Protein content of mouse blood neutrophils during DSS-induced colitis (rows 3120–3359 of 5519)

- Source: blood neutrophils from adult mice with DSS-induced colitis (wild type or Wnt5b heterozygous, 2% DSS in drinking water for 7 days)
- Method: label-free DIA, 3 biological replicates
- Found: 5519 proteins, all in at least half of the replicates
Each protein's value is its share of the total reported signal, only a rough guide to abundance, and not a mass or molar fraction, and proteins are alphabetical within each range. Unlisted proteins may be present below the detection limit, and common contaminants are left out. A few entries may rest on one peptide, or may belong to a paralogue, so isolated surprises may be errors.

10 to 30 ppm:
{"Gene": "Abcb7", "Protein": "Iron-sulfur clusters transporter ABCB7, mitochondrial"}
{"Gene": "Abhd12", "Protein": "Lysophosphatidylserine lipase ABHD12"}
{"Gene": "Abhd16a", "Protein": "Phosphatidylserine lipase ABHD16A"}
{"Gene": "Abhd17b", "Protein": "Alpha/beta hydrolase domain-containing protein 17B"}
{"Gene": "Ace", "Protein": "Angiotensin-converting enzyme"}
{"Gene": "Adam17", "Protein": "Disintegrin and metalloproteinase domain-containing protein 17"}
{"Gene": "Akr7a2", "Protein": "Aflatoxin B1 aldehyde reductase member 2"}
{"Gene": "Alg2", "Protein": "Alpha-1,3/1,6-mannosyltransferase ALG2"}
{"Gene": "Alg8", "Protein": "Dolichyl pyrophosphate Glc1Man9GlcNAc2 alpha-1,3-glucosyltransferase"}
{"Gene": "Ano6", "Protein": "Anoctamin-6"}
{"Gene": "Arb2a", "Protein": "Cotranscriptional regulator ARB2A"}
{"Gene": "Arfgef1", "Protein": "Brefeldin A-inhibited guanine nucleotide-exchange protein 1"}
{"Gene": "Arid1b", "Protein": "AT-rich interactive domain-containing protein 1B"}
{"Gene": "Arid2", "Protein": "AT-rich interactive domain-containing protein 2"}
{"Gene": "Arid3b", "Protein": "AT-rich interactive domain-containing protein 3B"}
{"Gene": "Arl2", "Protein": "ADP-ribosylation factor-like protein 2"}
{"Gene": "Arl6ip4", "Protein": "ADP-ribosylation factor-like protein 6-interacting protein 4"}
{"Gene": "Arl6ip6", "Protein": "ADP-ribosylation factor-like protein 6-interacting protein 6"}
{"Gene": "Arrdc1", "Protein": "Arrestin domain-containing protein 1"}
{"Gene": "Atg16l1", "Protein": "Autophagy-related protein 16-1"}
{"Gene": "Avl9", "Protein": "Late secretory pathway protein AVL9 homolog"}
{"Gene": "B3GNT2", "Protein": "N-acetyllactosaminide beta-1,3-N-acetylglucosaminyltransferase 2"}
{"Gene": "Bad", "Protein": "Bcl2-associated agonist of cell death"}
{"Gene": "Bak1", "Protein": "Bcl-2 homologous antagonist/killer"}
{"Gene": "Bbln", "Protein": "Bublin coiled-coil protein"}
{"Gene": "Bcas2", "Protein": "Pre-mRNA-splicing factor SPF27"}
{"Gene": "Bcl2l1", "Protein": "Bcl-2-like protein 1"}
{"Gene": "Becn1", "Protein": "Beclin-1"}
{"Gene": "Bet1l", "Protein": "BET1-like protein"}
{"Gene": "Bnip1", "Protein": "Vesicle transport protein SEC20"}
{"Gene": "Braf", "Protein": "Serine/threonine-protein kinase B-raf"}
{"Gene": "Bzw2", "Protein": "eIF5-mimic protein 1"}
{"Gene": "C5", "Protein": "Complement C5"}
{"Gene": "Ccdc22", "Protein": "Coiled-coil domain-containing protein 22"}
{"Gene": "Ccdc47", "Protein": "PAT complex subunit CCDC47"}
{"Gene": "Ccpg1", "Protein": "Cell cycle progression protein 1"}
{"Gene": "Cdc42se2", "Protein": "CDC42 small effector protein 2"}
{"Gene": "Cdc73", "Protein": "Parafibromin"}
{"Gene": "Cenpc", "Protein": "Centromere protein C"}
{"Gene": "Ces2c", "Protein": "Acylcarnitine hydrolase"}
{"Gene": "Chrac1", "Protein": "Chromatin accessibility complex protein 1"}
{"Gene": "Clasp1", "Protein": "CLIP-associating protein 1"}
{"Gene": "Clec10a", "Protein": "C-type lectin domain family 10 member A"}
{"Gene": "Cmc2", "Protein": "COX assembly mitochondrial protein 2 homolog"}
{"Gene": "Cmip", "Protein": "C-Maf-inducing protein"}
{"Gene": "Cnot10", "Protein": "CCR4-NOT transcription complex subunit 10"}
{"Gene": "Cog7", "Protein": "Conserved oligomeric Golgi complex subunit 7"}
{"Gene": "Crip1", "Protein": "Cysteine-rich protein 1"}
{"Gene": "Cript", "Protein": "Cysteine-rich PDZ-binding protein"}
{"Gene": "Cwf19l1", "Protein": "CWF19-like protein 1"}
{"Gene": "Cytip", "Protein": "Cytohesin-interacting protein"}
{"Gene": "Dennd10", "Protein": "DENN domain-containing protein 10"}
{"Gene": "Dennd1b", "Protein": "DENN domain-containing protein 1B"}
{"Gene": "Eef1e1", "Protein": "Eukaryotic translation elongation factor 1 epsilon-1"}
{"Gene": "Eif2ak2", "Protein": "Interferon-induced, double-stranded RNA-activated protein kinase"}
{"Gene": "Eif2b2", "Protein": "Translation initiation factor eIF2B subunit beta"}
{"Gene": "Eif2b4", "Protein": "Translation initiation factor eIF2B subunit delta"}
{"Gene": "Emc1", "Protein": "ER membrane protein complex subunit 1"}
{"Gene": "Entpd5", "Protein": "Ectonucleoside triphosphate diphosphohydrolase 5"}
{"Gene": "Erg", "Protein": "Transcriptional regulator ERG"}
{"Gene": "Exosc1", "Protein": "Exosome complex component CSL4"}
{"Gene": "Exosc4", "Protein": "Exosome complex component RRP41"}
{"Gene": "Exosc7", "Protein": "Exosome complex exonuclease RRP42"}
{"Gene": "Fadd", "Protein": "FAS-associated death domain protein"}
{"Gene": "Fam136a", "Protein": "Protein FAM136A"}
{"Gene": "Fbxo30", "Protein": "F-box only protein 30"}
{"Gene": "Fgl2", "Protein": "Fibroleukin"}
{"Gene": "Flad1", "Protein": "FAD synthase"}
{"Gene": "Gcc2", "Protein": "GRIP and coiled-coil domain-containing protein 2"}
{"Gene": "Gdap2", "Protein": "Ganglioside-induced differentiation-associated protein 2"}
{"Gene": "Gemin5", "Protein": "Gem-associated protein 5"}
{"Gene": "Gid8", "Protein": "Glucose-induced degradation protein 8 homolog"}
{"Gene": "Gmpr", "Protein": "GMP reductase 1"}
{"Gene": "Gnpat", "Protein": "Dihydroxyacetone phosphate acyltransferase"}
{"Gene": "Gnpnat1", "Protein": "Glucosamine 6-phosphate N-acetyltransferase"}
{"Gene": "Gstt2", "Protein": "Glutathione S-transferase theta-2"}
{"Gene": "H2bc12", "Protein": "Histone H2B type 1-K"}
{"Gene": "Hat1", "Protein": "Histone acetyltransferase type B catalytic subunit"}
{"Gene": "Hectd1", "Protein": "E3 ubiquitin-protein ligase HECTD1"}
{"Gene": "Hexim1", "Protein": "Protein HEXIM1"}
{"Gene": "Iap", "Protein": "IgE-binding protein"}
{"Gene": "Iars2", "Protein": "Isoleucine--tRNA ligase, mitochondrial"}
{"Gene": "Ifngr1", "Protein": "Interferon gamma receptor 1"}
{"Gene": "Igf1r", "Protein": "Insulin-like growth factor 1 receptor"}
{"Gene": "Ighm", "Protein": "Immunoglobulin heavy constant mu"}
{"Gene": "Ikbkb", "Protein": "Inhibitor of nuclear factor kappa-B kinase subunit beta"}
{"Gene": "Irf3", "Protein": "Interferon regulatory factor 3"}
{"Gene": "Irgm1", "Protein": "Immunity-related GTPase family M protein 1"}
{"Gene": "Isy1", "Protein": "Pre-mRNA-splicing factor ISY1 homolog"}
{"Gene": "Itpk1", "Protein": "Inositol-tetrakisphosphate 1-kinase"}
{"Gene": "Jtb", "Protein": "Protein JTB"}
{"Gene": "Kat6a", "Protein": "Histone acetyltransferase KAT6A"}
{"Gene": "Kcnab1", "Protein": "Voltage-gated potassium channel subunit beta-1"}
{"Gene": "Kcnmb2", "Protein": "Calcium-activated potassium channel subunit beta-2"}
{"Gene": "Khnyn", "Protein": "Protein KHNYN"}
{"Gene": "Kiaa2013", "Protein": "Uncharacterized protein KIAA2013"}
{"Gene": "Lpcat4", "Protein": "Lysophospholipid acyltransferase LPCAT4"}
{"Gene": "Lrch1", "Protein": "Leucine-rich repeat and calponin homology domain-containing protein 1"}
{"Gene": "Lyz1", "Protein": "Lysozyme C-1"}
{"Gene": "Man2c1", "Protein": "Alpha-mannosidase 2C1"}
{"Gene": "Map3k20", "Protein": "Mitogen-activated protein kinase kinase kinase 20"}
{"Gene": "Map3k3", "Protein": "Mitogen-activated protein kinase kinase kinase 3"}
{"Gene": "Map4k4", "Protein": "Mitogen-activated protein kinase kinase kinase kinase 4"}
{"Gene": "Mcrip1", "Protein": "Mapk-regulated corepressor-interacting protein 1"}
{"Gene": "Micos13", "Protein": "MICOS complex subunit MIC13"}
{"Gene": "Mkrn1", "Protein": "E3 ubiquitin-protein ligase makorin-1"}
{"Gene": "Mms19", "Protein": "MMS19 nucleotide excision repair protein homolog"}
{"Gene": "Mrpl24", "Protein": "Large ribosomal subunit protein uL24m"}
{"Gene": "Mrpl58", "Protein": "Large ribosomal subunit protein mL62"}
{"Gene": "Msmo1", "Protein": "Methylsterol monooxygenase 1"}
{"Gene": "Mtm1", "Protein": "Myotubularin"}
{"Gene": "Mxd1", "Protein": "Max dimerization protein 1"}
{"Gene": "N4bp1", "Protein": "NEDD4-binding protein 1"}
{"Gene": "Nagk", "Protein": "N-acetyl-D-glucosamine kinase"}
{"Gene": "Nat9", "Protein": "Alpha/beta-tubulin-N-acetyltransferase 9"}
{"Gene": "Ncbp2", "Protein": "Nuclear cap-binding protein subunit 2"}
{"Gene": "Ndc1", "Protein": "Nucleoporin NDC1"}
{"Gene": "Ndufa5", "Protein": "NADH dehydrogenase [ubiquinone] 1 alpha subcomplex subunit 5"}
{"Gene": "Ndufa6", "Protein": "NADH dehydrogenase [ubiquinone] 1 alpha subcomplex subunit 6"}
{"Gene": "Ndufa9", "Protein": "NADH dehydrogenase [ubiquinone] 1 alpha subcomplex subunit 9, mitochondrial"}
{"Gene": "Nelfe", "Protein": "Negative elongation factor E"}
{"Gene": "Nemf", "Protein": "Ribosome quality control complex subunit NEMF"}
{"Gene": "Nfkbib", "Protein": "NF-kappa-B inhibitor beta"}
{"Gene": "Npc1", "Protein": "NPC intracellular cholesterol transporter 1"}
{"Gene": "Nubp1", "Protein": "Cytosolic Fe-S cluster assembly factor NUBP1"}
{"Gene": "Nudt2", "Protein": "Bis(5'-nucleosyl)-tetraphosphatase [asymmetrical]"}
{"Gene": "Nup50", "Protein": "Nuclear pore complex protein Nup50"}
{"Gene": "Optn", "Protein": "Optineurin"}
{"Gene": "Osgep", "Protein": "tRNA N6-adenosine threonylcarbamoyltransferase"}
{"Gene": "Pak1", "Protein": "Serine/threonine-protein kinase PAK 1"}
{"Gene": "Pak1ip1", "Protein": "p21-activated protein kinase-interacting protein 1"}
{"Gene": "Pcid2", "Protein": "PCI domain-containing protein 2"}
{"Gene": "Pde6d", "Protein": "Retinal rod rhodopsin-sensitive cGMP 3',5'-cyclic phosphodiesterase subunit delta"}
{"Gene": "Pdhx", "Protein": "Pyruvate dehydrogenase protein X component, mitochondrial"}
{"Gene": "Pdxk", "Protein": "Pyridoxal kinase"}
{"Gene": "Pex16", "Protein": "Peroxisomal membrane protein PEX16"}
{"Gene": "Pex3", "Protein": "Peroxisomal biogenesis factor 3"}
{"Gene": "Pfkfb2", "Protein": "6-phosphofructo-2-kinase/fructose-2,6-bisphosphatase 2"}
{"Gene": "Phf10", "Protein": "PHD finger protein 10"}
{"Gene": "Phka2", "Protein": "Phosphorylase b kinase regulatory subunit alpha, liver isoform"}
{"Gene": "Phkg2", "Protein": "Phosphorylase b kinase gamma catalytic chain, liver/testis isoform"}
{"Gene": "Pitpnc1", "Protein": "Cytoplasmic phosphatidylinositol transfer protein 1"}
{"Gene": "Pld4", "Protein": "5'-3' exonuclease PLD4"}
{"Gene": "Plgrkt", "Protein": "Plasminogen receptor (KT)"}
{"Gene": "Pml", "Protein": "Protein PML"}
{"Gene": "Pmvk", "Protein": "Phosphomevalonate kinase"}
{"Gene": "Pold3", "Protein": "DNA polymerase delta subunit 3"}
{"Gene": "Pom121", "Protein": "Nuclear envelope pore membrane protein POM 121"}
{"Gene": "Ppm1h", "Protein": "Protein phosphatase 1H"}
{"Gene": "Ppt1", "Protein": "Palmitoyl-protein thioesterase 1"}
{"Gene": "Prkrip1", "Protein": "PRKR-interacting protein 1"}
{"Gene": "Ptprcap", "Protein": "Protein tyrosine phosphatase receptor type C-associated protein"}
{"Gene": "Pwp1", "Protein": "Periodic tryptophan protein 1 homolog"}
{"Gene": "Pxk", "Protein": "PX domain-containing protein kinase-like protein"}
{"Gene": "Q91V76", "Protein": "Ester hydrolase C11orf54 homolog"}
{"Gene": "Q9D937", "Protein": "Uncharacterized protein C11orf98 homolog"}
{"Gene": "Ramac", "Protein": "RNA guanine-N7 methyltransferase activating subunit"}
{"Gene": "Rapgef2", "Protein": "Rap guanine nucleotide exchange factor 2"}
{"Gene": "Rbks", "Protein": "Ribokinase"}
{"Gene": "Rbm26", "Protein": "RNA-binding protein 26"}
{"Gene": "Rbm42", "Protein": "RNA-binding protein 42"}
{"Gene": "Rfc1", "Protein": "Replication factor C subunit 1"}
{"Gene": "Rhobtb2/Rhobtb1", "Protein": "Rho-related BTB domain-containing protein 2"}
{"Gene": "Rhof", "Protein": "Rho-related GTP-binding protein RhoF"}
{"Gene": "Rmc1", "Protein": "Regulator of MON1-CCZ1 complex"}
{"Gene": "Rmdn1", "Protein": "Regulator of microtubule dynamics protein 1"}
{"Gene": "Rsrc2", "Protein": "Arginine/serine-rich coiled-coil protein 2"}
{"Gene": "S100a4", "Protein": "Protein S100-A4"}
{"Gene": "Sap30bp", "Protein": "SAP30-binding protein"}
{"Gene": "Sbno2", "Protein": "Protein strawberry notch homolog 2"}
{"Gene": "Scaf8", "Protein": "SR-related and CTD-associated factor 8"}
{"Gene": "Scly", "Protein": "Selenocysteine lyase"}
{"Gene": "Scyl3", "Protein": "Protein-associating with the carboxyl-terminal domain of ezrin"}
{"Gene": "Sec14l1", "Protein": "SEC14-like protein 1"}
{"Gene": "Selenot", "Protein": "Thioredoxin reductase-like selenoprotein T"}
{"Gene": "Sell", "Protein": "L-selectin"}
{"Gene": "Serinc3", "Protein": "Serine incorporator 3"}
{"Gene": "Serpina1d", "Protein": "Alpha-1-antitrypsin 1-4"}
{"Gene": "Serpine2", "Protein": "Glia-derived nexin"}
{"Gene": "Sfxn5", "Protein": "Sideroflexin-5"}
{"Gene": "Slc12a6", "Protein": "Solute carrier family 12 member 6"}
{"Gene": "Slc16a1", "Protein": "Monocarboxylate transporter 1"}
{"Gene": "Slc25a1", "Protein": "Tricarboxylate transport protein, mitochondrial"}
{"Gene": "Slco4c1", "Protein": "Solute carrier organic anion transporter family member 4C1"}
{"Gene": "Slu7", "Protein": "Pre-mRNA-splicing factor SLU7"}
{"Gene": "Smap1", "Protein": "Stromal membrane-associated protein 1"}
{"Gene": "Smg9", "Protein": "Nonsense-mediated mRNA decay factor SMG9"}
{"Gene": "Sp1", "Protein": "Transcription factor Sp1"}
{"Gene": "Sphk2", "Protein": "Sphingosine kinase 2"}
{"Gene": "Sppl2a", "Protein": "Signal peptide peptidase-like 2A"}
{"Gene": "Srd5a3", "Protein": "Polyprenal reductase"}
{"Gene": "Srek1ip1", "Protein": "Protein SREK1IP1"}
{"Gene": "Ssh2", "Protein": "Protein phosphatase Slingshot homolog 2"}
{"Gene": "Stag1", "Protein": "Cohesin subunit SA-1"}
{"Gene": "Stam", "Protein": "Signal transducing adapter molecule 1"}
{"Gene": "Stim2", "Protein": "Stromal interaction molecule 2"}
{"Gene": "Sts", "Protein": "Steryl-sulfatase"}
{"Gene": "Sytl1", "Protein": "Synaptotagmin-like protein 1"}
{"Gene": "Szrd1", "Protein": "SUZ RNA-binding domain-containing"}
{"Gene": "Taf9", "Protein": "Transcription initiation factor TFIID subunit 9"}
{"Gene": "Tapt1", "Protein": "Transmembrane anterior posterior transformation protein 1"}
{"Gene": "Tbc1d5", "Protein": "TBC1 domain family member 5"}
{"Gene": "Tfam", "Protein": "Transcription factor A, mitochondrial"}
{"Gene": "Tfip11", "Protein": "Tuftelin-interacting protein 11"}
{"Gene": "Thoc1", "Protein": "THO complex subunit 1"}
{"Gene": "Thoc3", "Protein": "THO complex subunit 3"}
{"Gene": "Thoc6", "Protein": "THO complex subunit 6 homolog"}
{"Gene": "Timm44", "Protein": "Mitochondrial import inner membrane translocase subunit TIM44"}
{"Gene": "Timm9", "Protein": "Mitochondrial import inner membrane translocase subunit Tim9"}
{"Gene": "Timp3", "Protein": "Metalloproteinase inhibitor 3"}
{"Gene": "Tle5", "Protein": "TLE family member 5"}
{"Gene": "Tmem11", "Protein": "Transmembrane protein 11, mitochondrial"}
{"Gene": "Tnik/Mink1", "Protein": "Traf2 and NCK-interacting protein kinase"}
{"Gene": "Tnks1bp1", "Protein": "182 kDa tankyrase-1-binding protein"}
{"Gene": "Tomm5", "Protein": "Mitochondrial import receptor subunit TOM5 homolog"}
{"Gene": "Tor1a", "Protein": "Torsin-1A"}
{"Gene": "Traf3ip3", "Protein": "TRAF3-interacting JNK-activating modulator"}
{"Gene": "Trap1", "Protein": "Heat shock protein 75 kDa, mitochondrial"}
{"Gene": "Trex1", "Protein": "Three-prime repair exonuclease 1"}
{"Gene": "Trim12a", "Protein": "Tripartite motif-containing protein 12A"}
{"Gene": "Ttc38", "Protein": "Tetratricopeptide repeat protein 38"}
{"Gene": "Ttll12", "Protein": "Tubulin--tyrosine ligase-like protein 12"}
{"Gene": "Tubb2a", "Protein": "Tubulin beta-2A chain"}
{"Gene": "Tubb4a", "Protein": "Tubulin beta-4A chain"}
{"Gene": "Tubgcp2", "Protein": "Gamma-tubulin complex component 2"}
{"Gene": "Ube2j1", "Protein": "Ubiquitin-conjugating enzyme E2 J1"}
{"Gene": "Ubr5", "Protein": "E3 ubiquitin-protein ligase UBR5"}
{"Gene": "Vps18", "Protein": "Vacuolar protein sorting-associated protein 18 homolog"}
{"Gene": "Vps26c", "Protein": "Vacuolar protein sorting-associated protein 26C"}
{"Gene": "Vps39", "Protein": "Vam6/Vps39-like protein"}
{"Gene": "Vps51", "Protein": "Vacuolar protein sorting-associated protein 51 homolog"}
{"Gene": "Vps52", "Protein": "Vacuolar protein sorting-associated protein 52 homolog"}
{"Gene": "Wapl", "Protein": "Wings apart-like protein homolog"}
{"Gene": "Wdfy2", "Protein": "WD repeat and FYVE domain-containing protein 2"}
{"Gene": "Wdhd1", "Protein": "WD repeat and HMG-box DNA-binding protein 1"}
{"Gene": "Xpot", "Protein": "Exportin-T"}
{"Gene": "Xrn1", "Protein": "5'-3' exoribonuclease 1"}
{"Gene": "Yipf3", "Protein": "Protein YIPF3"}
{"Gene": "Zc3h4", "Protein": "Zinc finger CCCH domain-containing protein 4"}
{"Gene": "Zfr", "Protein": "Zinc finger RNA-binding protein"}